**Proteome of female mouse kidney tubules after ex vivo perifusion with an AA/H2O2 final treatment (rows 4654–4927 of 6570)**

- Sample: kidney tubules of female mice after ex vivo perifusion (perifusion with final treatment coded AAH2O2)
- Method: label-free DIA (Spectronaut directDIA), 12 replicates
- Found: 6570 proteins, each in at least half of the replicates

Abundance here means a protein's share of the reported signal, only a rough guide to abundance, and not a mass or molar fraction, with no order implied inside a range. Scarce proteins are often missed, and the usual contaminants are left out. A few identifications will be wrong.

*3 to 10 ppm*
- Aagab Alpha- and gamma-adaptin-binding protein p34
- Acaca Acetyl-CoA carboxylase 1
- Acsl3 Fatty acid CoA ligase Acsl3
- Adap1 ArfGAP with dual PH domains 1
- Adnp Activity-dependent neuroprotector homeobox protein
- Afap1 Actin filament-associated protein 1
- Ago3 Protein argonaute-3
- Ahsg Alpha-2-HS-glycoprotein
- Akap11 A kinase anchor protein 11
- Akap9 A-kinase anchor protein 9
- Akr1c14 3-alpha-hydroxysteroid dehydrogenase type 1
- Aktip AKT-interacting protein
- Alas1 5-aminolevulinate synthase, non-specific, mitochondrial
- Alg13 UDP-N-acetylglucosamine transferase subunit ALG13
- Alkbh7 Alpha-ketoglutarate-dependent dioxygenase alkB homolog 7, mitochondrial
- Ampd2 AMP deaminase 2
- Ankrd13a Ankyrin repeat domain-containing protein 13A
- Ankrd17 Ankyrin repeat domain-containing protein 17
- Ankrd27 Ankyrin repeat domain-containing protein 27
- Apbb2 Amyloid beta precursor protein binding family B member 2
- Arfgap1 ADP-ribosylation factor GTPase-activating protein 1
- Arhgap10 Rho GTPase-activating protein 10
- Arhgap32 Rho GTPase-activating protein 32
- Arhgef1 Rho guanine nucleotide exchange factor 1
- Arl10 ADP-ribosylation factor-like protein 10
- Ascc3 Activating signal cointegrator 1 complex subunit 3
- Atg4b Cysteine protease ATG4B
- Atrx Transcriptional regulator ATRX
- Atxn7l3b Ataxin-7-like protein 3B
- Aven Cell death regulator Aven
- Bap1 Ubiquitin carboxyl-terminal hydrolase BAP1
- Basp1 Brain acid soluble protein 1
- Btaf1 B-TFIID TATA-box binding protein associated factor 1
- Camk1 Calcium/calmodulin-dependent protein kinase type 1
- Caskin2 Caskin-2
- Cbl E3 ubiquitin-protein ligase CBL
- Ccdc160 Coiled-coil domain-containing protein 160
- Cd99l2 CD99 antigen-like protein 2
- Cdc37l1 Hsp90 co-chaperone Cdc37-like 1
- Cdcp1 CUB domain-containing protein 1
- Cdh6 Cadherin-6
- Cds2 Phosphatidate cytidylyltransferase 2
- Ceacam1 Cell adhesion molecule CEACAM1
- Chka Choline kinase alpha
- Chtop Chromatin target of PRMT1 protein
- Cmip C-Maf-inducing protein
- Cmtm6 CKLF-like MARVEL transmembrane domain-containing protein 6
- Cmtr1 Cap-specific mRNA (nucleoside-2'-O-)-methyltransferase 1
- Cnot3 CCR4-NOT transcription complex subunit 3
- Cobl Protein cordon-bleu
- Cog2 Conserved oligomeric Golgi complex subunit 2
- Cspg4 Chondroitin sulfate proteoglycan 4
- Ctdp1 RNA polymerase II subunit A C-terminal domain phosphatase
- Cwc15 Spliceosome-associated protein CWC15 homolog
- Cyld Ubiquitin carboxyl-terminal hydrolase CYLD
- Cyp2c23 Cytochrome P450 2C44
- D3Ertd751e UPF0462 protein C4orf33 homolog
- Dcaf5 DDB1- and CUL4-associated factor 5
- Dda1 DET1- and DDB1-associated protein 1
- Ddx54 ATP-dependent RNA helicase DDX54
- Dgkq Diacylglycerol kinase theta
- Dis3 Exosome complex exonuclease RRP44
- Dnah11 Dynein, axonemal, heavy chain 11
- Dnajc30 DnaJ homolog subfamily C member 30, mitochondrial
- Dock5 Dedicator of cytokinesis protein 5
- Dph7 Diphthine methyltransferase
- Dpt Dermatopontin
- Dtnb Dystrobrevin beta
- Dus2 tRNA-dihydrouridine(20) synthase [NAD(P)+]-like
- Dus3l tRNA-dihydrouridine(47) synthase [NAD(P)(+)]-like
- Edc3 Enhancer of mRNA-decapping protein 3
- Elac2 Zinc phosphodiesterase ELAC protein 2
- Elmo2 Engulfment and cell motility protein 2
- Errfi1 ERBB receptor feedback inhibitor 1
- Evc2 Limbin
- Exoc5 Exocyst complex component 5
- Exog Nuclease EXOG, mitochondrial
- Exosc3 Exosome complex component RRP40
- Extl2 Exostosin-like 2
- Fam114a2 Protein FAM114A2
- Fam32a Protein FAM32A
- Fhip2a FHF complex subunit HOOK interacting protein 2A
- Fip1l1 Pre-mRNA 3'-end-processing factor FIP1
- Fnbp1 Formin-binding protein 1
- Ftcd Formimidoyltransferase-cyclodeaminase
- Fuom Fucose mutarotase
- Gemin5 Gem-associated protein 5
- Gigyf1 GRB10-interacting GYF protein 1
- Git1 ARF GTPase-activating protein GIT1
- Glrx2 Glutaredoxin-2, mitochondrial
- Gna14 Guanine nucleotide-binding protein subunit alpha-14
- Gne Bifunctional UDP-N-acetylglucosamine 2-epimerase/N-acetylmannosamine kinase
- Golph3l Golgi phosphoprotein 3-like
- Gtf2f2 General transcription factor IIF subunit 2
- Gtf2ird1 General transcription factor II-I repeat domain-containing protein 1
- Gtf3c3 General transcription factor IIIC, polypeptide 3
- Hdac10 Polyamine deacetylase HDAC10
- Hdac2 Histone deacetylase 2
- Heatr6 HEAT repeat-containing protein 6
- Hnf4a Hepatocyte nuclear factor 4-alpha
- Hsd11b1 11-beta-hydroxysteroid dehydrogenase 1
- Hspa12b Heat shock 70 kDa protein 12B
- Ifih1 Interferon-induced helicase C domain-containing protein 1
- Igtp Immunity-related GTPase family M protein 3
- Inppl1 Phosphatidylinositol 3,4,5-trisphosphate 5-phosphatase 2
- Insrr Insulin receptor-related protein
- Irf2bp1 Interferon regulatory factor 2-binding protein 1
- Irgm2 Immunity-related GTPase family M protein 2
- Isy1 Pre-mRNA-splicing factor ISY1 homolog
- Itfg2 KICSTOR complex protein ITFG2
- Itga7 Integrin alpha-7
- Jagn1 Protein jagunal homolog 1
- Kdm1b Lysine-specific histone demethylase 1B
- Kdsr 3-ketodihydrosphingosine reductase
- Kif2a Kinesin-like protein KIF2A
- Kirrel1 Kin of IRRE-like protein 1
- Kmt2d Histone-lysine N-methyltransferase 2D
- Kng2 HMW kininogen-II
- Larp1b La ribonucleoprotein 1B
- Larp4b La-related protein 4B
- Larp7 La-related protein 7
- Lgr4 Leucine-rich repeat-containing G-protein coupled receptor 4
- Lsm14a Protein LSM14 homolog A
- Lsm14b Protein LSM14 homolog B
- Lss Lanosterol synthase
- Maea E3 ubiquitin-protein transferase MAEA
- Magi1 Membrane-associated guanylate kinase, WW and PDZ domain-containing protein 1
- Map3k4 Mitogen-activated protein kinase kinase kinase 4
- Map4k5 Mitogen-activated protein kinase kinase kinase kinase 5
- Map7d1 MAP7 domain-containing protein 1
- Mapkap1 Target of rapamycin complex 2 subunit MAPKAP1
- Mbd2 Methyl-CpG-binding domain protein 2
- Met Hepatocyte growth factor receptor
- Mfsd4a Major facilitator superfamily domain-containing protein 4A
- Mier1 Mesoderm induction early response protein 1
- Misp Mitotic interactor and substrate of PLK1
- Mlxipl Carbohydrate-responsive element-binding protein
- Mpdz Multiple PDZ domain protein
- Mrpl33 Large ribosomal subunit protein bL33m
- mt-Nd2 NADH-ubiquinone oxidoreductase chain 2
- Mta3 Metastasis-associated protein MTA3
- Mtfr1 Mitochondrial fission regulator 1
- Mtmr2 Phosphatidylinositol-3,5-bisphosphate 3-phosphatase MTMR2
- Mtmr3 Phosphatidylinositol-3,5-bisphosphate 3-phosphatase MTMR3
- Nanp N-acylneuraminate-9-phosphatase
- Nans N-acetylneuraminate-9-phosphate synthase
- Nap1l1 Nucleosome assembly protein 1-like 1
- Nav2 Neuron navigator 2
- Nectin2 Nectin-2
- Nme4 Nucleoside diphosphate kinase, mitochondrial
- Nme7 Nucleoside diphosphate kinase homolog 7
- Nmi N-myc-interactor
- Nmral1 NmrA-like family domain-containing protein 1
- Nmt2 Glycylpeptide N-tetradecanoyltransferase 2
- Nol6 Nucleolar protein 6
- Nosip Nitric oxide synthase-interacting protein
- Nr2f2 COUP transcription factor 2
- P2rx4 P2X purinoceptor 4
- P4ha2 Prolyl 4-hydroxylase subunit alpha-2
- Pacs1 Phosphofurin acidic cluster sorting protein 1
- Paqr5 Membrane progestin receptor gamma
- Pcbp3 Poly(rC)-binding protein 3
- Pde4c 3',5'-cyclic-AMP phosphodiesterase 4C
- Pex3 Peroxisomal biogenesis factor 3
- Pgghg Protein-glucosylgalactosylhydroxylysine glucosidase
- Phyhipl Phytanoyl-CoA hydroxylase-interacting protein-like
- Phykpl 5-phosphohydroxy-L-lysine phospho-lyase
- Pigk GPI-anchor transamidase
- Pigo GPI ethanolamine phosphate transferase 3, catalytic subunit
- Pigr Polymeric immunoglobulin receptor
- Pik3r1 Phosphatidylinositol 3-kinase regulatory subunit alpha
- Pik3r4 Phosphoinositide 3-kinase regulatory subunit 4
- Pip5k1c Phosphatidylinositol 4-phosphate 5-kinase type-1 gamma
- Plod2 Procollagen-lysine,2-oxoglutarate 5-dioxygenase 2
- Plvap Plasmalemma vesicle-associated protein
- Polr2g DNA-directed RNA polymerase II subunit RPB7
- Pomgnt1 Protein O-linked-mannose beta-1,2-N-acetylglucosaminyltransferase 1
- Ppie Peptidyl-prolyl cis-trans isomerase E
- Ppl Periplakin
- Ppwd1 Peptidylprolyl isomerase domain and WD repeat-containing protein 1
- Prcc Papillary Renal Cell carcinoma (Translocation-associated)
- Prpf39 Pre-mRNA-processing factor 39
- Psmd10 26S proteasome non-ATPase regulatory subunit 10
- Ptp4a2 Protein tyrosine phosphatase type IVA 2
- Ptpn9 Tyrosine-protein phosphatase non-receptor type 9
- Ptprj Receptor-type tyrosine-protein phosphatase eta
- Ptpro Receptor-type tyrosine-protein phosphatase O
- Ptrh1 Probable peptidyl-tRNA hydrolase
- Pum1 Pumilio homolog 1
- Pycard Apoptosis-associated speck-like protein containing a CARD
- Q3UE31 Uncharacterized protein KIAA0930 homolog
- Q91WE4 UPF0729 protein C18orf32 homolog
- Qtrt2 Queuine tRNA-ribosyltransferase accessory subunit 2
- Rab11fip4 Rab11 family-interacting protein 4
- Rab3a Ras-related protein Rab-3A
- Rbks Ribokinase
- Rcor1 REST corepressor 1
- Retreg2 Reticulophagy regulator 2
- Rgl3 Ral guanine nucleotide dissociation stimulator-like 3
- Rint1 RAD50-interacting protein 1
- Rnf13 E3 ubiquitin-protein ligase RNF13
- Rnf213 E3 ubiquitin-protein ligase RNF213
- Rptor Regulatory-associated protein of mTOR
- Rtkn Rhotekin
- Rufy2 RUN and FYVE domain-containing protein 2
- Sbf2 Myotubularin-related protein 13
- Scaf8 SR-related and CTD-associated factor 8
- Sdhaf3 Succinate dehydrogenase assembly factor 3, mitochondrial
- Serpinf1 Pigment epithelium-derived factor
- Slc22a7 Solute carrier family 22 member 7
- Slc25a24 Mitochondrial adenyl nucleotide antiporter SLC25A24
- Slc2a9 Solute carrier family 2, facilitated glucose transporter member 9
- Slc44a3 Choline transporter-like protein 3
- Slc49a4 Solute carrier family 49 member 4
- Slc4a1ap Solute carrier family 4 (anion exchanger), member 1, adaptor protein
- Slco3a1 Solute carrier organic anion transporter family member 3A1
- Smad4 Mothers against decapentaplegic homolog 4
- Smap Small acidic protein
- Smpd1 Sphingomyelin phosphodiesterase
- Smtn Smoothelin
- Smurf2 E3 ubiquitin-protein ligase SMURF2
- Snx13 Sorting nexin-13
- Sowahb Ankyrin repeat domain-containing protein SOWAHB
- Sp3 Transcription factor Sp3
- Srgap1 SLIT-ROBO Rho GTPase-activating protein 1
- Srsf11 Serine and arginine-rich splicing factor 11
- Stam Signal transducing adapter molecule 1
- Stk38l Serine/threonine-protein kinase 38-like
- Strbp Spermatid perinuclear RNA-binding protein
- Stx18 Syntaxin-18
- Sult1a1 Sulfotransferase 1A1
- Szrd1 SUZ RNA-binding domain-containing
- Tax1bp1 Tax1-binding protein 1 homolog
- Tbc1d5 TBC1 domain family member 5
- Terf2ip Telomeric repeat-binding factor 2-interacting protein 1
- Tesc Calcineurin B homologous protein 3
- Tex2 Testis-expressed protein 2
- Thyn1 Thymocyte nuclear protein 1
- Tle3 Transducin-like enhancer protein 3
- Tmem229a Transmembrane protein 229A
- Tmem59 Transmembrane protein 59
- Toe1 Target of EGR1 protein 1
- Tom1l1 TOM1-like protein 1
- Tor1aip1 Torsin-1A-interacting protein 1
- Tprkb EKC/KEOPS complex subunit Tprkb
- Trappc14 Trafficking protein particle complex subunit 14
- Trim3 Tripartite motif-containing protein 3
- Trim47 E3 ubiquitin-protein ligase TRIM47
- Trip10 Cdc42-interacting protein 4
- Tspan15 Tetraspanin-15
- Tsr1 Pre-rRNA-processing protein TSR1 homolog
- Txlna Alpha-taxilin
- Ubac1 Ubiquitin-associated domain-containing protein 1
- Ube2b Ubiquitin-conjugating enzyme E2 B
- Ube2e2 Ubiquitin-conjugating enzyme E2 E2
- Ubiad1 UbiA prenyltransferase domain-containing protein 1
- Ubp1 Upstream-binding protein 1
- Uprt Uracil phosphoribosyltransferase homolog
- Urod Uroporphyrinogen decarboxylase
- Vamp4 Vesicle-associated membrane protein 4
- Vcpip1 Deubiquitinating protein VCPIP1
- Vps26c Vacuolar protein sorting-associated protein 26C
- Vps37b Vacuolar protein sorting-associated protein 37B
- Vrk3 Serine/threonine-protein kinase VRK3
- Wdr43 WD repeat-containing protein 43
- Wdtc1 WD and tetratricopeptide repeats protein 1
- Wiz Protein Wiz
- Wnk4 Serine/threonine-protein kinase WNK4
- Wwox WW domain-containing oxidoreductase
- Xpo5 Exportin-5
- Yipf5 Protein YIPF5
- Zc3h12c Probable ribonuclease ZC3H12C
- Zfyve1 Zinc finger FYVE domain-containing protein 1
- Znf503 Zinc finger protein 503